# Homo sapiens Tetratricopeptide repeat protein 12 (TTC12)

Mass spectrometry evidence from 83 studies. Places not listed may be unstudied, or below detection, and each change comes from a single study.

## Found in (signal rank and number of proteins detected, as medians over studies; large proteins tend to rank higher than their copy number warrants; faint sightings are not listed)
* testis	#700 of 5700 (1 study)
* sperm	#1700 of 5000 (5 studies, 1100 to 2000)
* renal proximal tubular epithelial cells (Homo sapiens with BK polyomavirus)	#2400 of 7500 (1 study)
* renal proximal tubular epithelial cells	#2400 of 7500 (1 study)
* lymphoma cell lines	#2800 of 9100 (1 study)
* Ishikawa cells	#2400 of 6800 (1 study)
* LM2 cells	#2600 of 7400 (1 study)
* Flp-In 293 cells	#2800 of 7700 (1 study)
* urothelial cells (Homo sapiens with BK polyomavirus)	#2800 of 7500 (1 study)
* urothelial cells	#2900 of 7500 (1 study)
* MelJuSo cells	#3000 of 6700 (1 study)
* MDA-MB-231 cells	#3000 of 6600 (5 studies, 2100 to 5300)
* HT-1080 cells	#3700 of 8900 (1 study)
* nasal epithelium ALI culture	#2700 of 4300 (1 study)
* A375 cells	#3900 of 8600 (2 studies, 2900 to 5000)
* HaCaT cells (Homo sapiens with Human alphaherpesvirus 1)	#3500 of 6600 (1 study)
* nasal epithelium ALI culture (Homo sapiens with Severe acute respiratory syndrome coronavirus 2)	#2900 of 4300 (1 study)
* OPM-2 cells	#4000 of 8100 (1 study)
* cultured cancer cells	#4000 of 8300 (1 study)
* LNCaP cells	#4200 of 8800 (1 study)
* HUVEC	#3600 of 6500 (1 study)
* RKO cells	#3600 of 6300 (2 studies, 2200 to 5000)
* SK-N-BE(2) cells	#3500 of 6000 (1 study)
* LP-1 cells	#4300 of 8100 (1 study)
* HCT116 cells	#4300 of 8300 (5 studies, 4000 to 5500)
* SKOV3-IP1 cells	#3800 of 6300 (1 study)
* embryoid bodies	#3300 of 4700 (1 study)
* SH-SY5Y cells	#4700 of 9000 (2 studies, 4400 to 4900)
* K562 cells	#4500 of 7900 (2 studies, 3600 to 5500)
* mesenchymal stem cells	#4000 of 6300 (1 study)
* kidney tubular epithelial cells	#4900 of 9200 (1 study)
* foreskin fibroblasts	#4800 of 8800 (1 study)
* MDA-MB-468 cells	#5400 of 11000 (1 study)
* HaCaT cells	#4500 of 7500 (2 studies, 3200 to 5700)
* HEK293 cells	#5300 of 9900 (2 studies, 4200 to 6400)
* HMy2.C1R cells	#4900 of 7700 (1 study)
* MM.1S cells	#5100 of 8300 (1 study)
* Mast97 cells	#5200 of 8700 (1 study)
* 22Rv1 cells	#5000 of 7300 (1 study)
* NCI-H1975 cells	#5200 of 7900 (1 study)
* U2OS cells	#5500 of 8700 (1 study)
* NCI-H660 cells	#5700 of 9500 (1 study)
* embryonic stem cells	#5600 of 9000 (1 study)
* 1321N1 cells	#6200 of 11000 (1 study)
* SNU-C5 cells	#5500 of 8000 (1 study)
* KCNR cells	#5800 of 8700 (1 study)
* MCF7 cells	#5800 of 8600 (1 study)
* HEK293T cells	#6200 of 9600 (3 studies, 4900 to 6400)
* SNU-C5 cells (Homo sapiens with Escherichia coli)	#6100 of 9100 (1 study)
* MAST109 cells	#6000 of 8700 (1 study)
* Huh7 cells	#6900 of 11000 (1 study)
* induced pluripotent stem cells	#6500 of 9600 (1 study)
* LS180 cells	#6900 of 11000 (1 study)

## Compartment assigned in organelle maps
* cytosol, including cytoskeleton	HCC827 cells, MCF7 cells, NCI-H322 cells, U251 cells
* cytosol	NCI-H2009 cells, NCI-H727 cells, HEK293 cells

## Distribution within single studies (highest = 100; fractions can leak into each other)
* T47D cells 100, HCC1143 cells 73, CAL-51 cells 62, HCC38 cells 57, down to HCC1419 cells 42
* MDA-MB-231 cells 100, HCC2157 cells 68, MDA-MB-468 cells 62, MDA-MB-453 cells 54, down to HCC1599 cells 35
* HEK293T cells 100, RPE1 cells 75, HCT116 cells 71, U2OS cells 52
* PANC-1 cells 100, AsPC-1 cells 5, Panc 10.05 cells 2, MIA PaCa-2 cells 1

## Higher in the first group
* human 22Rv1 prostate cancer cells vs human RWPE-1 benign prostate epithelial cells | 22Rv1 prostate cancer cells vs benign RWPE-1 cells, both in MEM | 2x (n=3)
* primary B cells isolated from human peripheral blood and cultured | EBV infection (7 days) vs uninfected | 2x (n=3)
* embryoid bodies differentiated from human HS980 embryonic stem cells vs human HS980 embryonic stem cells | embryoid body differentiation vs undifferentiated stem cells | 1.3x (n=3)
* human IMR90 lung fibroblasts | replicative senescence vs proliferative cells | 1.6x (n=4)
* human K562 chronic myeloid leukemia cells and their imatinib-resistant derivative ImR | imatinib-resistant ImR vs parental K562, both drug-free | 1.5x (n=4)
* human LNCaP prostate cancer cells vs human RWPE-1 benign prostate epithelial cells | LNCaP prostate cancer cells vs benign RWPE-1 cells, both in MEM | 4x (n=3)
* human PC3 prostate cancer cells vs human RWPE-1 benign prostate epithelial cells | PC3 prostate cancer cells vs benign RWPE-1 cells, both in MEM | 2.7x (n=3)
* human induced pluripotent stem cell-derived retinal pigment epithelium monolayers | 48 h after enzymatic dissociation vs undissociated monolayer | 1.4x (n=3)
* human naive pluripotent stem cells differentiated in 2D culture toward trophectoderm | 2% DMSO vs N2B27 medium without DMSO | 1.6x

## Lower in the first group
* human A375 melanoma cells | riboflavin-deficient vs 1 µM riboflavin medium, 144 h | 2.3x (n=5)
* cultured human cells | covalent PIN1 inhibitor CL41 vs DMSO | 1.3x (n=2)
* cultured human cells | FBL knockdown vs scrambled control, 96 h | 2x (n=3)
* laser-microdissected epithelial cells from human fallopian tube lesions and high-grade serous carcinoma | STIL vs FOXJ1-negative epithelium | 2.6x (n=8)
* human HCT-116 colon cancer cells | CB039 (24 h) vs DMSO | 2.9x (n=4)
* human HCT-116 colon cancer cells | CB093 (24 h) vs DMSO | 2.2x (n=4)
* human HCT116 cells with auxin-inducible degron-tagged UPF1 | auxin-induced UPF1 depletion (24 h) vs DMSO | 1.6x (n=4)
* human HEK293 cells | BI03058451 (1 µM, 24 h) vs DMSO | 2x (n=3)
* human HEK293 cells | cycloheximide (100 µg/ml, 24 h) vs DMSO | 1.9x (n=3)
* human HEK293 cells | CC-885 (1 µM, 24 h) vs DMSO | 2.1x (n=3)
* human HEK293 wild-type cells | hypoxia (1% O2, 1 week) vs normoxia (21% O2) | 6.6x (n=3)
* human HEK293T cells | NDUFA8 knockout vs wild type | 1.5x (n=3)
* human HT29 colorectal cancer cells | PHD2 and GSTP1 double knockout vs control | 3.3x (n=3)
* proliferative early-passage human IMR90 lung fibroblasts | DMAG-17 (3 days) vs untreated | 2.6x (n=3)
* human Ff-I01 iPSCs differentiated into hepatocyte-like cells in 2D culture | day 4 of differentiation vs day 0 iPSCs | 2.1x (n=2)
* human Ff-I01 iPSCs differentiated into hepatocyte-like cells in 2D culture | day 7 of differentiation vs day 0 iPSCs | 2.8x (n=3)
* human Ff-I01 iPSCs differentiated into hepatocyte-like cells in 2D culture | day 9 of differentiation vs day 0 iPSCs | 1.9x (n=3)
* human Ff-I01 iPSCs differentiated into hepatocyte-like cells in 2D culture | day 11 of differentiation vs day 0 iPSCs | 1.9x (n=3); this study has 3 more such comparisons
* human jejunal enteroids derived from adult stem cells | basal-out suspension culture vs Matrigel culture, both in differentiation medium for 6 days | quantified only in Matrigel enteroids (n=4)
* human jejunal enteroids derived from adult stem cells | apical-out suspension culture vs Matrigel culture, both in differentiation medium for 6 days | quantified only in Matrigel enteroids (n=4)
* human LNCaP cells grown in charcoal-stripped serum medium | 10 nM R1881 vs ethanol vehicle | 1.6x (n=3)
* human LNCaP cells | compound T (48 h) vs DMSO | 2.2x (n=3)
* human MCF7 breast cancer cells | tamoxifen-resistant (TAMR) vs parental, both serum-starved and unstimulated | 1.7x (n=3)
* human MDA-MB-231 breast cancer cells | palbociclib (7 days) vs DMSO, in serum-containing medium | 1.6x (n=2)
* human MDA-MB-231 breast cancer cells | palbociclib (7 days) vs DMSO, serum-free medium for the last 24 h | 1.4x (n=3)
* human MM.1S multiple myeloma cells | E14 (1 µM, 18 h) vs DMSO | 2x (n=4)
* human NCI-H1944 lung adenocarcinoma cells | IFN-γ (48 h) vs no IFN-γ, both with negative control siRNA | 1.5x (n=3)
* human PaTu-8902 pancreatic cancer cells | 5 uM brequinar (24 h) vs DMSO | 1.7x (n=3)
* human PaTu-8988T pancreatic cancer cells | 5 uM brequinar (24 h) vs DMSO | 1.3x (n=3)
* human PC3 cells | compound T (48 h) vs DMSO | 2.6x (n=3)
* human SW1222 colorectal cancer cells | hypoxia vs normoxia, both at pH 6.4 | 1.9x (n=3)
* human SW1222 colorectal cancer cells | acidic pH 6.4 vs pH 7.4, both in hypoxia | 2.5x (n=3)

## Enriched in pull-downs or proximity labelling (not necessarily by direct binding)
* streptavidin pull-downs of biotinylated proteins from human cells with doxycycline-inducible TurboID fusions | RAF1 K375M-TurboID vs GFP-TurboID, both in full medium | 5x (n=3)
* streptavidin pull-downs of biotinylated proteins from human cells with doxycycline-inducible TurboID fusions | RAF1 K375M-TurboID vs GFP-TurboID, both serum starved for 20 h | 4.1x (n=3)
* streptavidin pull-downs of biotinylated proteins from human cells with doxycycline-inducible TurboID fusions | RAF1 K375M-TurboID vs GFP-TurboID, both amino acid starved for 30 min | 4.3x (n=3)
* streptavidin pull-downs of biotinylated proteins from human cells with doxycycline-inducible TurboID fusions | RAF1 catalytic domain-TurboID vs GFP-TurboID, both in full medium | 3.7x (n=3); this study has 2 more such comparisons
* anti-Strep pull-downs from human HEK293 Flp-In T-REx cells inducibly expressing SH-tagged bait | SH-SZT2 pull-down (starved) vs SH-GFP pull-down | quantified only in SZT2 starved (n=6)
* streptavidin pull-downs from human HEK293T (Flp-In T-REx 293) cells with tetracycline-induced expression of the biotin ligase BirA*, grown with biotin | PSMA4-BirA* pull-down vs BirA* alone | 3.4x (n=4)
* streptavidin pull-downs from human HEK293T (Flp-In T-REx 293) cells with tetracycline-induced expression of the biotin ligase BirA*, grown with biotin | PSMC2-BirA* pull-down vs BirA* alone | 16x (n=4)
* anti-myc pull-downs from human HEK293T cells | EMC1-myc (Bpa variants) pull-down vs empty vector control | 2.8x (n=4)

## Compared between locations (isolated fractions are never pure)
* laser-microdissected epithelial cells from human fallopian tube lesions and high-grade serous carcinoma | FOXJ1-positive vs FOXJ1-negative epithelium | 2.8x higher (n=25)